Title: Superior temporal gyrus proteome of elderly versus juvenile female rhesus macaques

Superior temporal gyrus cortex was sampled from female rhesus macaques about three years old and from animals aged 23 to 27 years, and proteins were quantified by data-independent acquisition mass spectrometry. Three-year-old macaques are still maturing, so differences can reflect late development as well as aging.

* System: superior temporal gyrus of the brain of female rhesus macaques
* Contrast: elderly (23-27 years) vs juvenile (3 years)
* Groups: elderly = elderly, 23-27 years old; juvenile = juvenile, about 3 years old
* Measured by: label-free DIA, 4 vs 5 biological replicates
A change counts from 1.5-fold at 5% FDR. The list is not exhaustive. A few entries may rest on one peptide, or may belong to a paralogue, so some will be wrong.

Of 6010 proteins compared, 12 were higher and 15 lower in “elderly” than in “juvenile”.

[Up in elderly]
EGK_19349 (Plectin) [G7N0A1]: 16×, 4/4 agree, q=0.05; HAPLN2 (Hyaluronan and proteoglycan link protein 2) [F7FY38]: 7.9×, 4/4 agree, q=0.05; EGK_18751 (Leucine-rich glioma-inactivated protein 3) [G7N0M9]: 3.4×, 2/2 agree, q=0.05; MRGPRF (Mas-related G-protein coupled receptor member F) [A0A1D5QFH2]: 2.4×, 4/4 agree, q=0.05; BAG3 (BAG family molecular chaperone regulator 3) [F6R2V4]: 1.9×, 4/4 agree, q=0.05; F7GBC7: 1.9×, 4/4 agree, q=0.04; SSH3 (protein-serine/threonine phosphatase) [F7AK49]: 1.8×, 4/4 agree, q=0.04; ANXA4 (Annexin) [A0A1D5R5Q6]: 1.8×, 4/4 agree, q=0.05; CTPS2 (CTP synthase) [G7NSB3]: 1.7×, 4/4 agree, q=0.05; C2CD2 (C2 calcium dependent domain containing 2) [F7F447]: 1.7×, 4/4 agree, q=0.05; PREPL (Prolyl endopeptidase) [F6ZSA4]: 1.5×, 4/4 agree, q=0.05.

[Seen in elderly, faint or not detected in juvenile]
A0A1D5QGW3: 4/4 replicates.

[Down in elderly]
EGK_07387 (Tenascin) [G7NG34]: 2.7×, 4/4 agree, q=0.04; TNC (Tenascin) [F7ECN9]: 2.6×, 4/4 agree, q=0.04; NWD2 (NACHT and WD repeat domain-containing protein 2) [F6SP30]: 2.5×, 4/4 agree, q=0.05; XKR4 (XK-related protein) [F6S0I2]: 2.4×, 4/4 agree, q=0.04; NECTIN1 (Nectin-1) [G7NCL1]: 2.3×, 4/4 agree, q=0.04; EGK_08824 (Phosphoinositide phospholipase C) [G7NJ45]: 2.2×, 4/4 agree, q=0.04; CXADR (CXADR Ig-like cell adhesion molecule) [F7FY16]: 2.2×, 4/4 agree, q=0.05; GNB4 (G protein subunit beta 4) [F6ZIZ9]: 1.9×, 4/4 agree, q=0.05; F7GSN5: 1.8×, 4/4 agree, q=0.04; EGK_05759 (Contactin-associated protein-like 5) [G7NB34]: 1.7×, 4/4 agree, q=0.05; DCLK1 (Serine/threonine-protein kinase DCLK1) [F7CZB2]: 1.7×, 4/4 agree, q=0.05; F6SEH5: 1.6×, 4/4 agree, q=0.05; FBXL16 (F-box/LRR-repeat protein 16) [F7CPY3]: 1.6×, 4/4 agree, q=0.05; PAK5 (non-specific serine/threonine protein kinase) [F7FKL1]: 1.5×, 4/4 agree, q=0.05.

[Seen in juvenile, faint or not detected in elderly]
IDH1 (Isocitrate dehydrogenase [NADP]) [F7GN57]: 4/5 replicates.

HAPLN2, a link protein of the perinodal extracellular matrix around myelinated axons, is higher in old cortex. Tenascin-C, doublecortin-like kinase 1 and several adhesion proteins such as nectin-1 and CXADR are lower, which fits declining developmental plasticity. Young adults already show much of this pattern, so part of it reflects maturation rather than late-life aging.